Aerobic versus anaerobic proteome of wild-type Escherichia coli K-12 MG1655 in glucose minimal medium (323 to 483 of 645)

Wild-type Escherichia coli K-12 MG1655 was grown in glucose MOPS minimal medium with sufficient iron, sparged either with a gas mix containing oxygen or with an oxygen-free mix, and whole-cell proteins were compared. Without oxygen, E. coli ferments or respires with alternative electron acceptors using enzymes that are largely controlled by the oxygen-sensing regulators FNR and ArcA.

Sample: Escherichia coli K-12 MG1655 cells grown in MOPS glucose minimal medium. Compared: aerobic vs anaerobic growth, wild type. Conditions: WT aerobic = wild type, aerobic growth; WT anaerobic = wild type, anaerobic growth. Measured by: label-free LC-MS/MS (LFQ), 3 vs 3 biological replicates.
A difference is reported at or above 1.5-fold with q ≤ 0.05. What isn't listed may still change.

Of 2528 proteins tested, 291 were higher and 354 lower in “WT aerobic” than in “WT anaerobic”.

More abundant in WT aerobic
dbpA, ATP-dependent RNA helicase DbpA [P21693]  2.1×, 3/3 agree, q=0.005
yaeQ, Uncharacterized protein YaeQ [P0AA97]  2.1×, 3/3 agree, q=0.01
hha, Hemolysin expression-modulating protein Hha [P0ACE4]  2.1×, 3/3 agree, q=0.001
sodB, Superoxide dismutase [Fe] [P0AGD4]  2.1×, 3/3 agree, q=0.006
fdx, 2Fe-2S ferredoxin [A0A0H2V9F9]  2.1×, 3/3 agree, q=0.03
aceE, Pyruvate dehydrogenase E1 component [P0AFG8]  2.1×, 3/3 agree, q=2e-05
aldA, Lactaldehyde dehydrogenase [P25553]  2.1×, 3/3 agree, q=0.003
nth, Endonuclease III [P0AB84]  2.1×, 3/3 agree, q=0.002
gltA, Citrate synthase [P0ABH8]  2.1×, 3/3 agree, q=0.001
lldD, L-lactate dehydrogenase [Q8FCB1]  2.1×, 3/3 agree, q=0.002
gltL, Glutamate/aspartate transport ATP-binding protein gltL [A0A0H2V794]  2×, 3/3 agree, q=0.0002
lipB, Octanoyltransferase [P60722]  2×, 3/3 agree, q=0.002
yeaH, UPF0229 protein YeaH [P76235]  2×, 3/3 agree, q=0.02
metE, 5-methyltetrahydropteroyltriglutamate--homocysteine methyltransferase [P25665]  2×, 3/3 agree, q=2e-05
puuE, 4-aminobutyrate aminotransferase PuuE [P50457]  2×, 3/3 agree, q=0.02
rsxC, Ion-translocating oxidoreductase complex subunit C [P77611]  2×, 3/3 agree, q=0.003
wbbJ, Putative lipopolysaccharide biosynthesis O-acetyl transferase WbbJ [P37750]  2×, 3/3 agree, q=0.001
rph, Ribonuclease PH [P66679]  2×, 3/3 agree, q=0.03
queA, S-adenosylmethionine:tRNA ribosyltransferase-isomerase [Q8FKC5]  2×, 3/3 agree, q=0.006
pdhR, Pyruvate dehydrogenase complex repressor [P0ACM0]  1.9×, 3/3 agree, q=0.008
ybaQ, Uncharacterized HTH-type transcriptional regulator YbaQ [P0A9T7]  1.9×, 3/3 agree, q=0.03
lasT, Uncharacterized tRNA/rRNA methyltransferase LasT [P37005]  1.9×, 3/3 agree, q=0.002
cmoM, tRNA 5-carboxymethoxyuridine methyltransferase [P36566]  1.9×, 3/3 agree, q=0.008
nuoF, NADH-quinone oxidoreductase subunit F [A0A0H2V918]  1.9×, 3/3 agree, q=6e-05
ltaE, Low specificity L-threonine aldolase [P75823]  1.9×, 3/3 agree, q=0.006
ggt, Glutathione hydrolase proenzyme [P18956]  1.9×, 3/3 agree, q=0.001
katE, Catalase HPII [P21179]  1.9×, 3/3 agree, q=0.0001
cysC, Adenylyl-sulfate kinase [P0A6J1]  1.9×, 3/3 agree, q=0.002
ghrA, Glyoxylate/hydroxypyruvate reductase A [Q8FIT1]  1.9×, 3/3 agree, q=0.0003
gabD, Succinate-semialdehyde dehydrogenase (NADP+) [A0A0H2V9R6]  1.9×, 3/3 agree, q=0.001
treF, Cytoplasmic trehalase [Q8FCI4]  1.9×, 3/3 agree, q=0.02
amn, AMP nucleosidase [A0A0H2V8F5]  1.8×, 3/3 agree, q=8e-05
mcrB, Type IV methyl-directed restriction enzyme EcoKMcrB subunit [P15005]  1.8×, 3/3 agree, q=0.01
galT, Galactose-1-phosphate uridylyltransferase [P09148]  1.8×, 3/3 agree, q=0.004
ycgB, Uncharacterized protein YcgB [P29013]  1.8×, 3/3 agree, q=0.02
thiH, 2-iminoacetate synthase [A0A0H2VD98]  1.8×, 3/3 agree, q=0.0003
epmA, Elongation factor P--(R)-beta-lysine ligase [P0A8N8]  1.8×, 3/3 agree, q=0.02
fbp, Fructose-1,6-bisphosphatase class 1 [P0A994]  1.8×, 3/3 agree, q=6e-05
yfcE, Phosphodiesterase YfcE [P67096]  1.8×, 3/3 agree, q=0.007
fadE, Acyl-coenzyme A dehydrogenase [Q47146]  1.8×, 3/3 agree, q=0.02
yfcF, Hypothetical GST-like protein yfcF [A0A0H2V964]  1.8×, 3/3 agree, q=0.01
ugpQ, Glycerophosphoryl diester phosphodiesterase [A0A0H2VEA3]  1.8×, 3/3 agree, q=0.009
livK, Leucine-specific-binding protein [P04816]  1.8×, 3/3 agree, q=8e-05
wecC, UDP-N-acetyl-D-mannosamine dehydrogenase [P27829]  1.8×, 3/3 agree, q=0.002
ybiC, Hypothetical oxidoreductase ybiC [A0A0H2V655]  1.8×, 3/3 agree, q=0.0003
queF, NADPH-dependent 7-cyano-7-deazaguanine reductase [Q8FEF7]  1.8×, 3/3 agree, q=0.0007
map, Methionine aminopeptidase [P0AE19]  1.8×, 3/3 agree, q=0.0003
livG, High-affinity branched-chain amino acid transport ATP-binding protein LivG [A0A0H2VBJ6]  1.8×, 3/3 agree, q=0.001
fumD, Fumarase D [P0ACX6]  1.8×, 3/3 agree, q=0.02
ttdR, HTH-type transcriptional activator TtdR [Q8FDH0]  1.8×, 3/3 agree, q=0.04
bioF, 8-amino-7-oxononanoate synthase [Q8FJQ2]  1.8×, 3/3 agree, q=0.003
nrdB, Ribonucleoside-diphosphate reductase 1 subunit beta [P69924]  1.8×, 3/3 agree, q=0.0007
paaY, Phenylacetic acid degradation protein PaaY [P77181]  1.8×, 3/3 agree, q=0.02
aceA, Isocitrate lyase [P0A9G7]  1.8×, 3/3 agree, q=0.001
rimO, Ribosomal protein uS12 methylthiotransferase RimO [Q8FJK5]  1.8×, 3/3 agree, q=0.0008
lpxC, UDP-3-O-acyl-N-acetylglucosamine deacetylase [P0A726]  1.8×, 3/3 agree, q=0.0007
yeiR, CobW C-terminal domain-containing protein [A0A0H2VB92]  1.7×, 3/3 agree, q=0.002
metH, Methionine synthase [A0A0H2VCW7]  1.7×, 3/3 agree, q=6e-05
hscA, Chaperone protein HscA [Q8FF44]  1.7×, 3/3 agree, q=9e-05
mdtA, Multidrug resistance protein MdtA [Q8CVX8]  1.7×, 3/3 agree, q=0.01
ampD, 1,6-anhydro-N-acetylmuramyl-L-alanine amidase AmpD [P13016]  1.7×, 3/3 agree, q=0.02
ydjA, Putative NAD(P)H nitroreductase YdjA [P0ACY1]  1.7×, 3/3 agree, q=0.001
ycfH, Uncharacterized metal-dependent hydrolase YcfH [P0AFQ8]  1.7×, 3/3 agree, q=0.001
pyrE, Orotate phosphoribosyltransferase [P0A7E4]  1.7×, 3/3 agree, q=0.009
rpsL, Small ribosomal subunit protein uS12 [P0A7S4]  1.7×, 3/3 agree, q=0.02
mgsA, Methylglyoxal synthase [Q8FJ74]  1.7×, 3/3 agree, q=0.02
thiB, Thiamine-binding periplasmic protein [P31550]  1.7×, 3/3 agree, q=0.02
thiG, Thiazole synthase [Q8FB81]  1.7×, 3/3 agree, q=0.0002
tcdA, tRNA threonylcarbamoyladenosine dehydratase [Q46927]  1.7×, 3/3 agree, q=0.004
galE, UDP-glucose 4-epimerase [P09147]  1.7×, 3/3 agree, q=0.003
plsC, 1-acyl-sn-glycerol-3-phosphate acyltransferase [P26647]  1.7×, 3/3 agree, q=0.003
ftsB, Cell division protein FtsB [Q8FEJ4]  1.7×, 3/3 agree, q=0.02
nuoE, NADH-quinone oxidoreductase subunit E [P0AFD2]  1.7×, 3/3 agree, q=0.003
yjeK, L-lysine 2,3-aminomutase [A0A0H2VG52]  1.7×, 3/3 agree, q=0.006
speE, Polyamine aminopropyltransferase [P66833]  1.7×, 3/3 agree, q=0.0007
rfbB, dTDP-glucose 4,6-dehydratase 1 [P37759]  1.7×, 3/3 agree, q=9e-05
mntR, Transcriptional regulator MntR [P0A9F2]  1.7×, 3/3 agree, q=0.003
lnt, Apolipoprotein N-acyltransferase [P23930]  1.7×, 3/3 agree, q=0.01
ygaP, Thiosulfate sulfurtransferase YgaP [P55734]  1.7×, 3/3 agree, q=0.04
hemH, Ferrochelatase [Q8FK83]  1.7×, 3/3 agree, q=0.005
fre, NAD(P)H-flavin reductase [P0AEN2]  1.7×, 3/3 agree, q=0.002

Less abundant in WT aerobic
katG, Catalase-peroxidase [Q8FBA9]  2.7×, 3/3 agree, q=8e-05
dapB, 4-hydroxy-tetrahydrodipicolinate reductase [Q8FLB4]  2.6×, 3/3 agree, q=9e-06
manY, PTS system mannose-specific EIIC component [P69802]  2.6×, 3/3 agree, q=0.002
yhbS, Uncharacterized N-acetyltransferase YhbS [P63418]  2.6×, 3/3 agree, q=7e-05
glnQ, Glutamine transport ATP-binding protein glnQ [A0A0H2V661]  2.6×, 3/3 agree, q=0.0001
yggX, Probable Fe(2+)-trafficking protein [Q8FE19]  2.6×, 3/3 agree, q=0.0001
treC, Trehalose-6-phosphate hydrolase [P28904]  2.6×, 3/3 agree, q=0.02
glnH, Glutamine-binding periplasmic protein [P0AEQ4]  2.6×, 3/3 agree, q=2e-05
dhaK, PEP-dependent dihydroxyacetone kinase, dihydroxyacetone-binding subunit DhaK [P76015]  2.6×, 3/3 agree, q=0.009
c5215, DNA2/NAM7 helicase helicase domain-containing protein [A0A0H2VF27]  2.6×, 2/2 agree, q=0.009
ribB, 3,4-dihydroxy-2-butanone 4-phosphate synthase [Q8FDH9]  2.5×, 3/3 agree, q=8e-05
napA, Periplasmic nitrate reductase [Q8CVW4]  2.5×, 3/3 agree, q=0.0007
yniA, Probable ketoamine kinase YniA [P77739]  2.5×, 3/3 agree, q=0.001
gatA, PTS system galactitol-specific EIIA component [P69828]  2.5×, 3/3 agree, q=0.0001
gatY, D-tagatose-1,6-bisphosphate aldolase subunit GatY [P0C8J6]  2.5×, 3/3 agree, q=0.0005
yjbR, Uncharacterized protein YjbR [P0AF50]  2.5×, 3/3 agree, q=3e-05
yfaZ, Uncharacterized protein [A0A0H2V943]  2.5×, 3/3 agree, q=0.001
dmsD, Tat proofreading chaperone DmsD [Q8CW16]  2.5×, 3/3 agree, q=0.008
dauA, C4-dicarboxylic acid transporter DauA [P0AFR2]  2.5×, 3/3 agree, q=0.001
yihM, Uncharacterized protein YihM [P32134]  2.4×, 3/3 agree, q=0.004
zur, Zinc uptake regulation protein [P0AC51]  2.4×, 3/3 agree, q=0.001
prpC, 2-methylcitrate synthase [P31660]  2.4×, 3/3 agree, q=0.002
lpxD, UDP-3-O-(3-hydroxymyristoyl)glucosamine N-acyltransferase [P65322]  2.4×, 3/3 agree, q=0.0001
uspD, Universal stress protein D [P0AAB8]  2.4×, 3/3 agree, q=0.0007
uspF, Universal stress protein F [P0A4P6]  2.4×, 3/3 agree, q=0.0005
ybcL, UPF0098 protein YbcL [P77368]  2.4×, 2/2 agree, q=0.02
narY, Respiratory nitrate reductase 2 beta chain [P19318]  2.4×, 3/3 agree, q=0.0005
aidB, Putative acyl-CoA dehydrogenase AidB [P33224]  2.3×, 3/3 agree, q=0.0004
tmaR, Pole-localizer protein TmaR [P0A8M7]  2.3×, 3/3 agree, q=9e-05
hdeA, Acid stress chaperone HdeA [A0A0H2VEH1]  2.3×, 3/3 agree, q=0.0003
dadX, Alanine racemase, catabolic [P29012]  2.3×, 3/3 agree, q=0.02
cspD, Cold shock-like protein CspD [P0A969]  2.3×, 3/3 agree, q=0.0003
degP, Periplasmic serine endoprotease DegP [P0C0V0]  2.3×, 3/3 agree, q=0.0002
oppA, Periplasmic oligopeptide-binding protein OppA [P23843]  2.3×, 3/3 agree, q=0.0003
yffS, Uncharacterized protein YffS [P76550]  2.3×, 3/3 agree, q=0.003
dsbC, Thiol:disulfide interchange protein DsbC [P0AEG6]  2.3×, 3/3 agree, q=5e-05
ybgS, Uncharacterized protein YbgS [P0AAV6]  2.3×, 3/3 agree, q=0.002
pyrD, Dihydroorotate dehydrogenase (quinone) [P0A7E1]  2.3×, 3/3 agree, q=8e-05
yqfB, N(4)-acetylcytidine amidohydrolase [Q8FE69]  2.3×, 3/3 agree, q=0.03
ravA, Regulatory ATPase RavA [Q8FBS5]  2.3×, 3/3 agree, q=0.0003
hdeB, Acid stress chaperone HdeB [P0AET3]  2.2×, 3/3 agree, q=5e-05
glk, Glucokinase [Q8FFD4]  2.2×, 3/3 agree, q=1e-05
uspE, Universal stress protein E [P0AAC1]  2.2×, 3/3 agree, q=0.0003
yibL, Uncharacterized protein YibL [P0ADK9]  2.2×, 3/3 agree, q=0.002
yghZ, L-glyceraldehyde 3-phosphate reductase [A0A0H2VB22]  2.2×, 3/3 agree, q=0.008
ybhG, UPF0194 membrane protein YbhG [P75777]  2.2×, 3/3 agree, q=0.02
pgk, Phosphoglycerate kinase [P0A7A0]  2.2×, 3/3 agree, q=0.0001
yahO, Uncharacterized protein YahO [P75694]  2.2×, 3/3 agree, q=0.005
tpiA, Triosephosphate isomerase [P0A859]  2.2×, 3/3 agree, q=0.0005
gdhA, NADP-specific glutamate dehydrogenase [P00370]  2.2×, 3/3 agree, q=2e-05
acuI, Probable acrylyl-CoA reductase AcuI [P26646]  2.2×, 3/3 agree, q=0.007
cadC, Transcriptional activator CadC [P23890]  2.2×, 3/3 agree, q=0.006
yjjU, Uncharacterized protein YjjU [P39407]  2.1×, 3/3 agree, q=0.005
cyaY, Iron-sulfur cluster assembly protein CyaY [Q8FBN9]  2.1×, 3/3 agree, q=0.03
manX, PTS system mannose-specific EIIAB component [P69798]  2.1×, 3/3 agree, q=0.0001
yqjI, Transcriptional regulator YqjI [P64588]  2.1×, 3/3 agree, q=0.001
yjjV, Uncharacterized metal-dependent hydrolase YjjV [P39408]  2.1×, 3/3 agree, q=0.005
gatZ, D-tagatose-1,6-bisphosphate aldolase subunit GatZ [P0C8J8]  2.1×, 3/3 agree, q=0.007
fruK, 1-phosphofructokinase [P0AEX0]  2.1×, 3/3 agree, q=0.0004
clpB, Chaperone protein ClpB [P63286]  2.1×, 3/3 agree, q=2e-05
envZ, Sensor histidine kinase EnvZ [P0AEJ4]  2.1×, 3/3 agree, q=0.02
aphA, Class B acid phosphatase [P0AE22]  2×, 3/3 agree, q=0.01
ompC, Outer membrane porin C [P06996]  2×, 3/3 agree, q=0.004
yfeX, Dye-decolorizing peroxidase YfeX [P76536]  2×, 3/3 agree, q=6e-05
ais, Lipopolysaccharide core heptose(II)-phosphate phosphatase [Q8FFM4]  2×, 3/3 agree, q=0.009
atpB, ATP synthase subunit a [Q8FBS8]  2×, 3/3 agree, q=0.02
slyD, FKBP-type peptidyl-prolyl cis-trans isomerase SlyD [P0A9L0]  2×, 3/3 agree, q=2e-05
frmA, S-(hydroxymethyl)glutathione dehydrogenase [P25437]  2×, 3/3 agree, q=0.0001
ydcS, Putative ABC transporter Periplasmic binding protein ydcS [A0A0H2V8G7]  2×, 3/3 agree, q=0.0006
ynhG, Probable L,D-transpeptidase YnhG [P76193]  2×, 3/3 agree, q=0.0001
narQ, Nitrate/nitrite sensor protein NarQ [P27896]  2×, 3/3 agree, q=0.04
pykF, Pyruvate kinase [A0A0H2V7N8]  2×, 3/3 agree, q=0.0002
yccX, Acylphosphatase [P0AB65]  2×, 3/3 agree, q=0.0006
tdcF, Putative reactive intermediate deaminase TdcF [P0AGL3]  2×, 3/3 agree, q=0.002
yajD, Putative HNH nuclease YajD [P0AAQ3]  2×, 3/3 agree, q=0.0007
glsA1, Glutaminase 1 [P77454]  2×, 3/3 agree, q=0.0009
c1628, Protein ycgM [A0A0H2V801]  2×, 3/3 agree, q=0.0007
yegP, UPF0339 protein YegP [Q8FG00]  1.9×, 3/3 agree, q=0.01
nlpE, Lipoprotein NlpE [P40710]  1.9×, 3/3 agree, q=0.007
slyB, Outer membrane lipoprotein SlyB [P0A905]  1.9×, 3/3 agree, q=0.001